EML1, Echinoderm microtubule-associated protein-like 1, Homo sapiens (entries 1 to 201 of 402)

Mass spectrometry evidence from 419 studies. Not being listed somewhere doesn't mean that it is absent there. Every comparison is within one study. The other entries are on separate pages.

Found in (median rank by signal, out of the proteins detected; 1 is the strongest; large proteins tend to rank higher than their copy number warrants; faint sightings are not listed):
* cardiac organoids [no. 150 of 6600 (1 study)]
* MCF7 and T47D cells [no. 310 of 7400 (1 study)]
* synovial membrane [no. 610 of 7000 (1 study)]
* cortical plate [no. 490 of 2600 (1 study)]
* colon submucosa/wall [no. 590 of 3000 (1 study)]
* osteoblasts [no. 950 of 7100 (1 study)]
* glomeruli [no. 770 of 4000 (2 studies, 550 to 1000)]
* appendix [no. 570 of 2000 (1 study)]
* iPSC-derived neuronal cells [no. 1300 of 7600 (1 study)]
* kidney tubular epithelial cells [no. 1500 of 9200 (1 study)]
* neural progenitor cells [no. 1300 of 7300 (3 studies, 100 to 3300)]
* iPSC-derived astrocytes (Homo sapiens with JC polyomavirus) [no. 1400 of 7600 (1 study)]
* LPS141 cells [no. 1300 of 6600 (1 study)]
* neuroepithelial stem cells [no. 910 of 3200 (1 study)]
* gastric tumor stroma [no. 650 of 1500 (1 study)]
* osteosarcoma cells [no. 1400 of 7100 (1 study)]
* TT cells [no. 1600 of 8100 (1 study)]
* glomerulus [no. 740 of 1800 (4 studies, 520 to 1100)]
* iPSC-derived neural cells [no. 1600 of 8300 (1 study)]
* foreskin fibroblasts [no. 1500 of 7200 (1 study)]
* embryoid bodies [no. 1600 of 7200 (1 study)]
* soleus muscle [no. 1300 of 4700 (2 studies, 980 to 1600)]
* ReN-derived astrocytes [no. 910 of 2300 (1 study)]
* RPTEC/TERT1 cells [no. 1200 of 4000 (1 study)]
* dermal microvascular endothelial cells [no. 1500 of 6500 (1 study)]
* thoracic aorta [no. 1600 of 6800 (1 study)]
* LP-1 cells [no. 1700 of 8100 (1 study)]
* midbrain organoids [no. 1300 of 4400 (2 studies, 620 to 2000)]
* skeletal muscle fibers [no. 980 of 2400 (4 studies, 440 to 1100)]
* telencephalic organoids [no. 1500 of 5900 (1 study)]
* cerebral organoids [no. 1600 of 6500 (6 studies, 1100 to 3400)]
* heart left ventricle [no. 1700 of 6800 (2 studies, 910 to 2500)]
* kidney tubulointerstitium [no. 1700 of 6800 (1 study)]
* right atrium [no. 1500 of 5200 (2 studies, 1300 to 1700)]
* retinal pigment epithelium [no. 1800 of 7100 (1 study)]
* pancreatic neuroendocrine neoplasm [no. 1800 of 7000 (1 study)]
* differentiated neurons [no. 1200 of 3200 (1 study)]
* iPSC-derived retinal pigment epithelium [no. 1900 of 7600 (1 study)]
* left atrium [no. 1600 of 5300 (1 study)]
* urinary bladder [no. 1500 of 4600 (1 study)]
* Merkel cell carcinoma xenograft tumor (Homo sapiens with Mus musculus) [no. 2300 of 11000 (1 study)]
* GSC456 glioblastoma stem cells [no. 1900 of 7000 (1 study)]
* skeletal muscle [no. 1300 of 3000 (9 studies, middle half 1200 to 1400)]
* colon [no. 1200 of 2700 (3 studies, 770 to 1500)]
* BT-549 cells [no. 2000 of 7200 (2 studies, 1600 to 2300)]
* iPSC-derived neurons [no. 2000 of 7500 (4 studies, 1200 to 3500)]
* visceral adipose tissue [no. 1100 of 2400 (2 studies, 890 to 1400)]
* brain organoids (Homo sapiens with Oropouche virus) [no. 1700 of 5200 (1 study)]
* liver sinusoidal endothelial cells [no. 2000 of 6800 (1 study)]
* iPSC-derived dopaminergic neurons [no. 2200 of 8800 (1 study)]
* induced neurons [no. 2000 of 6700 (4 studies, 1400 to 3800)]
* cortical organoids [no. 1700 of 4900 (4 studies, 900 to 3300)]
* interventricular septum [no. 1800 of 5400 (1 study)]
* fibroblasts (Homo sapiens with Murine respirovirus) [no. 2100 of 7300 (1 study)]
* prefrontal cortex [no. 2300 of 8500 (1 study)]
* SW620 cells [no. 2100 of 6800 (1 study)]
* cartilage chondrocytes [no. 1400 of 3100 (1 study)]
* double-positive cells [no. 2000 of 5800 (1 study)]
* WI-38 cells [no. 1300 of 2500 (1 study)]
* placental villi [no. 1500 of 3200 (1 study)]
* type 1 skeletal muscle fibers [no. 1100 of 1900 (1 study)]
* gingival fibroblasts (Homo sapiens with Human alphaherpesvirus 1) [no. 1900 of 5200 (1 study)]
* GAMG cells [no. 2200 of 7000 (2 studies, 2100 to 2400)]
* iPSC-derived midbrain dopaminergic neurons [no. 2200 of 6800 (2 studies, 1000 to 3400)]
* Hs 578T cells [no. 2000 of 5600 (2 studies, 1800 to 2200)]
* OV81.2 cells [no. 2300 of 7200 (1 study)]
* valve interstitial cells [no. 2300 of 7600 (1 study)]
* KM12SM cells [no. 2200 of 6700 (1 study)]
* type 2 skeletal muscle fibers [no. 1200 of 1900 (1 study)]
* A-498 cells [no. 2300 of 7400 (1 study)]
* neurons [no. 2100 of 5800 (1 study)]
* myocardium [no. 1400 of 2800 (1 study)]
* coronary artery endothelial cells [no. 1900 of 4800 (1 study)]
* glioma stem cells [no. 2500 of 8500 (2 studies, 2400 to 2600)]
* femoral artery [no. 1600 of 3600 (1 study)]
* cancer-associated fibroblasts [no. 2200 of 6700 (2 studies, 1200 to 3300)]
* left ventricle [no. 2000 of 5000 (5 studies, 1500 to 2300)]
* stem cell-derived cardiomyocyte aggregates [no. 1700 of 4000 (1 study)]
* patient-derived glioblastoma cells [no. 1800 of 4100 (1 study)]
* lung adenocarcinoma cells [no. 2300 of 7100 (2 studies, 1500 to 3200)]
* aortic smooth muscle cells [no. 2100 of 5300 (1 study)]
* Ewing sarcoma cells [no. 2400 of 7300 (1 study)]
* DAOY cells [no. 2200 of 5900 (2 studies)]
* blood outgrowth endothelial cells [no. 2600 of 8300 (1 study)]
* infrarenal aorta [no. 1400 of 2300 (1 study)]
* DKFZ-BT66 cells [no. 2200 of 5700 (1 study)]
* neural stem cells [no. 2700 of 8400 (2 studies, 2200 to 3200)]
* Mast97 cells [no. 2800 of 8700 (1 study)]
* embryonic stem cells [no. 2800 of 9000 (3 studies, 2500 to 4800)]
* choroid plexus organoids [no. 2300 of 6300 (1 study)]
* bone marrow mesenchymal stem cells [no. 2200 of 5500 (2 studies, 1900 to 2500)]
* OVCAR-3 cells [no. 2600 of 7300 (1 study)]
* placental villi (Homo sapiens with Zika virus) [no. 1700 of 3200 (1 study)]
* adrenal gland [no. 2500 of 6900 (2 studies, 1300 to 3700)]
* HFFF2 cells [no. 2500 of 6700 (1 study)]
* frontal lobe [no. 1600 of 3000 (1 study)]
* paraganglioma [no. 1800 of 3500 (1 study)]
* pancreatic tumor [no. 2800 of 8200 (2 studies, 2200 to 3400)]
* fibroblasts [no. 2600 of 7000 (4 studies, 2100 to 5300)]
* A549 cells (Homo sapiens with Influenza B virus) [no. 2300 of 5300 (1 study)]
* A549 cells (Homo sapiens with Severe acute respiratory syndrome coronavirus 2) [no. 2400 of 6000 (2 studies, 1800 to 3100)]
* hippocampal graft (Homo sapiens with Mus musculus) [no. 2700 of 7600 (1 study)]
* placenta [no. 1600 of 2500 (1 study)]
* kidney [no. 2100 of 4500 (3 studies, 1400 to 2300)]
* lung [no. 1800 of 3400 (7 studies, 1100 to 4100)]
* carotid atherosclerotic plaque [no. 2100 of 4400 (1 study)]
* tumor [no. 2500 of 6200 (1 study)]
* pancreatic islets [no. 2200 of 4700 (3 studies, 2000 to 2800)]
* OV231 cells [no. 2700 of 7200 (1 study)]
* glioblastoma cells [no. 2700 of 6800 (4 studies, 1300 to 3800)]
* frontal cortex [no. 2400 of 5300 (2 studies)]
* fibroblastic foci [no. 1700 of 2700 (1 study)]
* anus [no. 1700 of 2600 (1 study)]
* pancreas [no. 2600 of 6400 (3 studies, 460 to 3600)]
* right ventricle myocardium [no. 1700 of 2600 (1 study)]
* astrocytes (Homo sapiens with Severe acute respiratory syndrome coronavirus 2) [no. 2500 of 5600 (1 study)]
* PANC-1 cells [no. 2900 of 7800 (3 studies, 2800 to 3700)]
* astrocytes [no. 2300 of 4800 (2 studies)]
* subcutaneous adipose tissue [no. 2100 of 3900 (2 studies, 1300 to 2900)]
* dental pulp stem cells [no. 2200 of 4400 (1 study)]
* lentoid bodies [no. 3100 of 8700 (1 study)]
* synovial fibroblasts [no. 2600 of 6000 (1 study)]
* A549 cells (Homo sapiens with Influenza A virus) [no. 2900 of 7100 (4 studies, 2600 to 3100)]
* aortic valve [no. 2100 of 3800 (1 study)]
* exocrine pancreas [no. 2600 of 5800 (2 studies)]
* astrocytes (Homo sapiens with Human immunodeficiency virus 1 with Severe acute respiratory syndrome coronavirus 2) [no. 2600 of 5600 (1 study)]
* muscle-tendon tissue [no. 1900 of 3000 (1 study)]
* A549 cells [no. 2900 of 7200 (19 studies, middle half 2600 to 3900)]
* A549-hACE2 cells (Homo sapiens with Severe acute respiratory syndrome coronavirus 2) [no. 2800 of 6700 (1 study)]
* left ventricle myocardium [no. 1800 of 2700 (2 studies, 1700 to 1900)]
* heart [no. 2300 of 4300 (2 studies, 1500 to 3100)]
* HFFF-TERT fibroblasts (Homo sapiens with Vaccinia virus) [no. 2900 of 6900 (2 studies, 2500 to 3300)]
* HFFF-TERT fibroblasts [no. 2900 of 6900 (2 studies, 2500 to 3300)]
* tumor pericytes [no. 2600 of 5600 (1 study)]
* colon mucosa [no. 2300 of 4200 (3 studies, 1600 to 3200)]
* U251 cells [no. 2900 of 6600 (2 studies, 2400 to 3300)]
* A549-hACE2 cells [no. 2900 of 6700 (1 study)]
* mitral valve [no. 1900 of 3000 (1 study)]
* A549-ACE2 cells (Homo sapiens with Severe acute respiratory syndrome coronavirus 2) [no. 2700 of 6000 (2 studies, 1900 to 3600)]
* ARPE-19 cells [no. 3200 of 8300 (1 study)]
* COR-L24 cells [no. 3300 of 8500 (1 study)]
* umbilical vein endothelial cells [no. 2800 of 6200 (2 studies, 2600 to 3000)]
* KM12C cells [no. 2900 of 6800 (1 study)]
* exocrine pancreas parenchyma [no. 2700 of 5900 (1 study)]
* skin [no. 2600 of 5300 (2 studies, 2100 to 3000)]
* cardiac endothelial cells [no. 3300 of 8400 (1 study)]
* testis [no. 2700 of 5700 (1 study)]
* EA.hy926 cells [no. 3200 of 7900 (2 studies, 3000 to 3300)]
* coronary artery smooth muscle cells [no. 2300 of 4000 (1 study)]
* mesenchymal stem cells [no. 3000 of 6900 (2 studies, 1900 to 4100)]
* thyroid gland [no. 2300 of 4000 (1 study)]
* NT2-D1 cells [no. 2600 of 5000 (1 study)]
* meibomian gland carcinoma cells [no. 2200 of 3800 (1 study)]
* bone marrow mesenchymal stromal cells [no. 2800 of 5800 (1 study)]
* esophagus [no. 2800 of 6000 (1 study)]
* Flp-In T-REx 293 cells [no. 3300 of 8300 (1 study)]
* lung endothelial cells [no. 3400 of 8500 (1 study)]
* lung microvascular endothelial cells [no. 2500 of 4600 (1 study)]
* 1321N1 cells [no. 3900 of 11000 (1 study)]
* HFFF2 cells (Homo sapiens with Human betaherpesvirus 5) [no. 3100 of 6800 (1 study)]
* brown adipocytes [no. 2100 of 3100 (1 study)]
* mesangial cells [no. 3100 of 6800 (1 study)]
* aortic endothelial cells [no. 3500 of 8600 (1 study)]
* A673 cells [no. 2900 of 5900 (2 studies)]
* white matter [no. 2700 of 5200 (2 studies, 2200 to 3300)]
* cerebral cortex [no. 2900 of 6100 (2 studies, 2500 to 3400)]
* HEK293 Flp-In cells [no. 3500 of 8400 (1 study)]
* BJ-5ta cells [no. 3000 of 6400 (1 study)]
* HUVEC [no. 3300 of 7500 (4 studies, 2100 to 3900)]
* iPSC-derived astrocytes [no. 3100 of 6900 (3 studies, 2400 to 3200)]
* right atrial appendage [no. 2400 of 3900 (1 study)]
* A549-ACE2 cells [no. 3000 of 6000 (2 studies, 2000 to 3900)]
* placenta barrier model [no. 3200 of 7000 (1 study)]
* skin fibroblasts [no. 2600 of 4400 (5 studies, 1100 to 2900)]
* 1BR3-hTERT cells [no. 3300 of 7400 (1 study)]
* iPSC-derived cortical neurons [no. 2900 of 5500 (2 studies, 1700 to 4000)]
* head and neck squamous cell carcinoma tumor [no. 3700 of 9200 (1 study)]
* pluripotent stem cell-derived neurons [no. 2500 of 4100 (1 study)]
* brain microvascular endothelial cells [no. 2700 of 4900 (5 studies, 1500 to 3800)]
* HFF-1 cells [no. 3300 of 7200 (2 studies)]
* hippocampus [no. 2500 of 4100 (1 study)]
* stem cell-derived cerebral organoids [no. 3000 of 5600 (1 study)]
* MCF-7 cells [no. 3200 of 6500 (12 studies, middle half 2700 to 4000)]
* nasal mucosa [no. 2500 of 4000 (1 study)]
* liver endothelial cells [no. 3700 of 8400 (1 study)]
* jejunal enteroids [no. 3300 of 6700 (1 study)]
* hTERT RPE-1 cells [no. 3500 of 7800 (2 studies, 2200 to 4900)]
* SH-SY5Y cells [no. 3700 of 8400 (9 studies, middle half 3200 to 3800)]
* HFFF-TERT fibroblasts (Homo sapiens with Human betaherpesvirus 5) [no. 3400 of 7000 (2 studies, 2600 to 4200)]
* U-87 MG cells [no. 3600 of 7900 (2 studies, 3200 to 4000)]
* brain endothelial cells [no. 3800 of 8500 (1 study)]
* Huh7 cells [no. 3900 of 9000 (4 studies, 3500 to 4800)]
* SaOS-2 cells [no. 3500 of 7000 (1 study)]
* SK-MEL-28 cells [no. 4300 of 11000 (1 study)]
* dermal fibroblasts [no. 3200 of 5800 (6 studies, 2200 to 3800)]
* pancreatic stroma [no. 3100 of 5300 (1 study)]
* endothelial colony forming cells [no. 3800 of 8300 (1 study)]
* hepatocytes [no. 3000 of 5100 (1 study)]
* SK-OV-3 cells [no. 3000 of 4900 (2 studies, 2600 to 3300)]
* MAST109 cells [no. 4000 of 8700 (1 study)]
* fibroblasts (Homo sapiens with Human betaherpesvirus 5) [no. 3600 of 6900 (1 study)]